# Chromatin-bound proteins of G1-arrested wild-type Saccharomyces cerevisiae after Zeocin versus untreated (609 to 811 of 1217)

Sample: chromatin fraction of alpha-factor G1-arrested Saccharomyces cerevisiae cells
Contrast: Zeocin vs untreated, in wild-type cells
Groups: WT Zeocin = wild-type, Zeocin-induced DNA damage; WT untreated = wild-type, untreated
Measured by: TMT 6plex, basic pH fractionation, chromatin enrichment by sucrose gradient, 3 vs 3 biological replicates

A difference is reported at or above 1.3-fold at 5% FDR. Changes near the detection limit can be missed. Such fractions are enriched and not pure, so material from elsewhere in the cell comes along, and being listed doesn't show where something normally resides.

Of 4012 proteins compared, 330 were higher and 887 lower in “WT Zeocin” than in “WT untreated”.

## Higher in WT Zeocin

| gene | description | fold |
| --- | --- | --- |
| FDC1 | Ferulic acid decarboxylase 1 | 1.3× |
| PHO85 | Cyclin-dependent protein kinase PHO85 | 1.3× |
| RPL25 | Large ribosomal subunit protein uL23 | 1.3× |
| RML2 | Large ribosomal subunit protein uL2m | 1.3× |
| YMR196W | Uncharacterized protein YMR196W | 1.3× |
| COF1 | Cofilin | 1.3× |
| MEF1 | Elongation factor G, mitochondrial | 1.3× |
| PMC1 | Calcium-transporting ATPase 2 | 1.3× |
| MRPL28 | Large ribosomal subunit protein mL40 | 1.3× |
| LSC1 | Succinate--CoA ligase [ADP-forming] subunit alpha, mitochondrial | 1.3× |
| NIF3 | NGG1-interacting factor 3 | 1.3× |
| TRM2 | tRNA (uracil(54)-C(5))-methyltransferase | 1.3× |
| RPN5 | 26S proteasome regulatory subunit RPN5 | 1.3× |
| EHD3 | Small ribosomal subunit protein mS47 | 1.3× |
| PIB2 | Glutamine sensor PIB2 | 1.3× |
| CKI1 | Choline kinase | 1.3× |
| RPS25A | Small ribosomal subunit protein eS25A | 1.3× |
| PEX29 | Peroxisomal membrane protein PEX29 | 1.3× |
| SPA2 | Protein SPA2 | 1.3× |
| TRP2 | Anthranilate synthase component 1 | 1.3× |
| RLI1 | Translation initiation factor RLI1 | 1.3× |
| BCH1 | Protein BCH1 | 1.3× |
| ARO1 | Pentafunctional AROM polypeptide | 1.3× |
| TUM1 | Thiosulfate sulfurtransferase TUM1 | 1.3× |
| STE14 | Protein-S-isoprenylcysteine O-methyltransferase | 1.3× |
| BMH2 | Protein BMH2 | 1.3× |

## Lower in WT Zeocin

| symbol | description | fold |
| --- | --- | --- |
| RPC31 | DNA-directed RNA polymerase III subunit RPC7 | 2× |
| HPC2 | Histone promoter control protein 2 | 2× |
| IMP4 | U3 small nucleolar ribonucleoprotein protein IMP4 | 2× |
| PRM3 | Pheromone-regulated membrane protein 3 | 2× |
| BAR1 | Barrierpepsin | 2× |
| YRR1 | Zinc finger transcription factor YRR1 | 2× |
| VHR1 | Transcription factor VHR1 | 2× |
| YGR130C | Uncharacterized protein YGR130C | 2× |
| MSB2 | Signaling mucin MSB2 | 2× |
| SEG2 | Eisosome protein SEG2 | 2× |
| HSP150 | Cell wall mannoprotein HSP150 | 2× |
| YBL028C | UPF0642 protein YBL028C | 2× |
| SSL1 | General transcription and DNA repair factor IIH subunit SSL1 | 2× |
| RPB4 | DNA-directed RNA polymerase II subunit RPB4 | 2× |
| CBF2 | Centromere DNA-binding protein complex CBF3 subunit A | 2× |
| SRP40 | Suppressor protein SRP40 | 2× |
| NOP12 | Nucleolar protein 12 | 2× |
| MSA1 | G1-specific transcription factors activator MSA1 | 2× |
| UTP30 | Ribosome biogenesis protein UTP30 | 2× |
| TAF3 | Transcription initiation factor TFIID subunit 3 | 2× |
| NOC4 | Nucleolar complex protein 4 | 2× |
| UTP22 | U3 small nucleolar RNA-associated protein 22 | 2× |
| RAD52 | DNA repair and recombination protein RAD52 | 2× |
| URB1 | Nucleolar pre-ribosomal-associated protein 1 | 2× |
| SGD1 | Suppressor of glycerol defect protein 1 | 2× |
| YKU80 | ATP-dependent DNA helicase II subunit 2 | 2× |
| TFG2 | Transcription initiation factor IIF subunit beta | 2× |
| RPB5 | DNA-directed RNA polymerases I, II, and III subunit RPABC1 | 2× |
| SRL2 | Protein SRL2 | 2× |
| MIT1 | Transcriptional regulator MIT1 | 1.9× |
| NDC1 | Nucleoporin NDC1 | 1.9× |
| RPC40 | DNA-directed RNA polymerases I and III subunit RPAC1 | 1.9× |
| UTP20 | U3 small nucleolar RNA-associated protein 20 | 1.9× |
| RRM3 | ATP-dependent DNA helicase RRM3 | 1.9× |
| FAF1 | Protein FAF1 | 1.9× |
| KRR1 | KRR1 small subunit processome component | 1.9× |
| YPS1 | Aspartic proteinase 3 | 1.9× |
| SPT5 | Transcription elongation factor SPT5 | 1.9× |
| GAS3 | Probable 1,3-beta-glucanosyltransferase GAS3 | 1.9× |
| NOP8 | 60S ribosome subunit biogenesis protein NOP8 | 1.9× |
| CMD1 | Calmodulin | 1.9× |
| RRP5 | rRNA biogenesis protein RRP5 | 1.9× |
| SEG1 | Eisosome protein SEG1 | 1.9× |
| CCL1 | Cyclin CCL1 | 1.9× |
| BMS1 | Ribosome biogenesis protein BMS1 | 1.9× |
| NUP100 | Nucleoporin NUP100/NSP100 | 1.9× |
| ZIP1 | Synaptonemal complex protein ZIP1 | 1.9× |
| BFR1 | Nuclear segregation protein BFR1 | 1.9× |
| HPR1 | THO complex subunit HPR1 | 1.9× |
| BUD9 | Bud site selection protein 9 | 1.9× |
| BFA1 | Mitotic check point protein BFA1 | 1.9× |
| MLP2 | Protein MLP2 | 1.9× |
| EMC10 | Endoplasmic reticulum membrane protein complex subunit 10 | 1.9× |
| YNL095C | Uncharacterized transporter YNL095C | 1.9× |
| EFG1 | rRNA-processing protein EFG1 | 1.9× |
| RPO41 | DNA-directed RNA polymerase, mitochondrial | 1.9× |
| RPB3 | DNA-directed RNA polymerase II subunit RPB3 | 1.9× |
| EIS1 | Eisosome protein 1 | 1.9× |
| EMC3 | ER membrane protein complex subunit 3 | 1.9× |
| YGL108C | Uncharacterized protein YGL108C | 1.9× |
| TEA1 | TY1 enhancer activator | 1.9× |
| RPC17 | DNA-directed RNA polymerase III subunit RPC9 | 1.9× |
| BAP2 | Leu/Val/Ile amino-acid permease | 1.9× |
| SPC110 | Spindle pole body component 110 | 1.9× |
| GAT1 | Transcriptional regulatory protein GAT1 | 1.9× |
| CSM1 | Monopolin complex subunit CSM1 | 1.9× |
| SSS1 | Protein transport protein SSS1 | 1.9× |
| RPC10 | DNA-directed RNA polymerases I, II, and III subunit RPABC4 | 1.9× |
| YGP1 | Protein YGP1 | 1.9× |
| EMG1 | Ribosomal RNA small subunit methyltransferase NEP1 | 1.9× |
| LAC1 | Ceramide synthase LAC1 | 1.9× |
| YPL068C | Uncharacterized protein YPL068C | 1.9× |
| ACA1 | ATF/CREB activator 1 | 1.9× |
| NUP157 | Nucleoporin NUP157 | 1.9× |
| TOS1 | Probable circularly permuted 1,3-beta-glucanase TOS1 | 1.9× |
| STE12 | Protein STE12 | 1.9× |
| YET1 | Endoplasmic reticulum transmembrane protein 1 | 1.9× |
| NUP188 | Nucleoporin NUP188 | 1.9× |
| RPB9 | DNA-directed RNA polymerase II subunit RPB9 | 1.9× |
| FCY2 | Purine-cytosine permease FCY2 | 1.9× |
| GAS5 | 1,3-beta-glucanosyltransferase GAS5 | 1.8× |
| URB2 | Nucleolar pre-ribosomal-associated protein 2 | 1.8× |
| KRE33 | RNA cytidine acetyltransferase | 1.8× |
| RPC34 | DNA-directed RNA polymerase III subunit RPC6 | 1.8× |
| HMS2 | Probable transcription factor HMS2 | 1.8× |
| PLB2 | Lysophospholipase 2 | 1.8× |
| ORC2 | Origin recognition complex subunit 2 | 1.8× |
| ENA1 | Sodium/potassium exporting P-type ATPase 1 | 1.8× |
| FHL1 | Pre-rRNA-processing protein FHL1 | 1.8× |
| NBA1 | Protein NBA1 | 1.8× |
| MYO4 | Myosin-4 | 1.8× |
| YGR283C | Putative methyltransferase YGR283C | 1.8× |
| DPB4 | DNA polymerase epsilon subunit D | 1.8× |
| TY1A-DR6 | Transposon Ty1-DR6 Gag polyprotein | 1.8× |
| TFA1 | Transcription initiation factor IIE subunit alpha | 1.8× |
| MCM6 | DNA replication licensing factor MCM6 | 1.8× |
| MLC1 | Myosin light chain 1 | 1.8× |
| OST3 | Dolichyl-diphosphooligosaccharide--protein glycosyltransferase subunit 3 | 1.8× |
| RAD2 | DNA repair protein RAD2 | 1.8× |
| MRD1 | Multiple RNA-binding domain-containing protein 1 | 1.8× |
| MCM2 | DNA replication licensing factor MCM2 | 1.8× |
| RSF2 | Respiration factor 2 | 1.8× |
| MIC19 | MICOS complex subunit MIC19 | 1.8× |
| BEM1 | Bud emergence protein 1 | 1.8× |
| RPB2 | DNA-directed RNA polymerase II subunit RPB2 | 1.8× |
| NIC96 | Nucleoporin NIC96 | 1.8× |
| SMB1 | Small nuclear ribonucleoprotein-associated protein B | 1.8× |
| CEP3 | Centromere DNA-binding protein complex CBF3 subunit B | 1.8× |
| MAL33 | Maltose fermentation regulatory protein MAL33 | 1.8× |
| NOC2 | Nucleolar complex protein 2 | 1.8× |
| MCM4 | DNA replication licensing factor MCM4 | 1.8× |
| SGF73 | SAGA complex subunit SGF73 | 1.8× |
| SPT20 | SAGA complex subunit SPT20 | 1.8× |
| SWP1 | Dolichyl-diphosphooligosaccharide--protein glycosyltransferase subunit SWP1 | 1.8× |
| DFG16 | Protein DFG16 | 1.8× |
| SLX4 | Structure-specific endonuclease subunit SLX4 | 1.8× |
| DIP5 | Dicarboxylic amino acid permease | 1.8× |
| MLS1 | Malate synthase 1 | 1.8× |
| RTG1 | Retrograde regulation protein 1 | 1.8× |
| MIP1 | DNA polymerase gamma | 1.8× |
| MSN4 | Zinc finger protein MSN4 | 1.8× |
| SGS1 | ATP-dependent helicase SGS1 | 1.8× |
| RPO31 | DNA-directed RNA polymerase III subunit RPC1 | 1.8× |
| NOP9 | Nucleolar protein 9 | 1.8× |
| CIS3 | Cell wall mannoprotein CIS3 | 1.8× |
| FCF2 | rRNA-processing protein FCF2 | 1.8× |
| SNT2 | E3 ubiquitin-protein ligase SNT2 | 1.8× |
| RTT106 | Histone chaperone RTT106 | 1.8× |
| DID2 | Vacuolar protein-sorting-associated protein 46 | 1.8× |
| OPI1 | Transcriptional repressor OPI1 | 1.8× |
| VRG4 | GDP-mannose transporter 1 | 1.8× |
| RET1 | DNA-directed RNA polymerase III subunit RPC2 | 1.7× |
| IMP3 | U3 small nucleolar ribonucleoprotein protein IMP3 | 1.7× |
| HIR3 | Histone transcription regulator 3 | 1.7× |
| TY1B-PR3 | Transposon Ty1-PR3 Gag-Pol polyprotein | 1.7× |
| HAP1 | Heme-responsive zinc finger transcription factor HAP1 | 1.7× |
| LIP1 | Ceramide synthase subunit LIP1 | 1.7× |
| HIR2 | Protein HIR2 | 1.7× |
| PTR2 | Peptide transporter PTR2 | 1.7× |
| BYE1 | Transcription factor BYE1 | 1.7× |
| NUP170 | Nucleoporin NUP170 | 1.7× |
| EMC2 | ER membrane protein complex subunit 2 | 1.7× |
| MID2 | Cell wall integrity sensor MID2 | 1.7× |
| CAD1 | AP-1-like transcription factor YAP2 | 1.7× |
| MIC26 | MICOS subunit MIC26 | 1.7× |
| TGS1 | Trimethylguanosine synthase | 1.7× |
| CDC31 | Cell division control protein 31 | 1.7× |
| NUP1 | Nucleoporin NUP1 | 1.7× |
| BCK2 | Protein BCK2 | 1.7× |
| SPT4 | Transcription elongation factor SPT4 | 1.7× |
| HMS1 | Probable transcription factor HMS1 | 1.7× |
| TBF1 | Protein TBF1 | 1.7× |
| ECM22 | Sterol regulatory element-binding protein ECM22 | 1.7× |
| TOD6 | Transcriptional regulatory protein TOD6 | 1.7× |
| SEN1 | Helicase SEN1 | 1.7× |
| SIR2 | NAD-dependent histone deacetylase SIR2 | 1.7× |
| SLS1 | Sigma-like sequence protein 1, mitochondrial | 1.7× |
| MIH1 | M-phase inducer phosphatase | 1.7× |
| WSC2 | Cell wall integrity and stress response component 2 | 1.7× |
| OAF1 | Oleate-activated transcription factor 1 | 1.7× |
| CGR1 | rRNA-processing protein CGR1 | 1.7× |
| RXT2 | Transcriptional regulatory protein RXT2 | 1.7× |
| YET3 | Endoplasmic reticulum transmembrane protein 3 | 1.7× |
| UBP8 | Ubiquitin carboxyl-terminal hydrolase 8 | 1.7× |
| INO4 | Protein INO4 | 1.7× |
| EAF5 | Chromatin modification-related protein EAF5 | 1.7× |
| NPC2 | Phosphatidylglycerol/phosphatidylinositol transfer protein | 1.7× |
| IXR1 | Intrastrand cross-link recognition protein | 1.7× |
| RPL13B | Large ribosomal subunit protein eL13B | 1.7× |
| VPS24 | Vacuolar protein-sorting-associated protein 24 | 1.7× |
| SSO2 | Protein SSO2 | 1.7× |
| RPB7 | DNA-directed RNA polymerase II subunit RPB7 | 1.7× |
| CIC1 | Proteasome-interacting protein CIC1 | 1.7× |
| NUP145 | Nucleoporin NUP145 | 1.7× |
| YGR042W | Uncharacterized protein YGR042W | 1.7× |
| ALR1 | Magnesium transporter ALR1 | 1.7× |
| LEU3 | Regulatory protein LEU3 | 1.7× |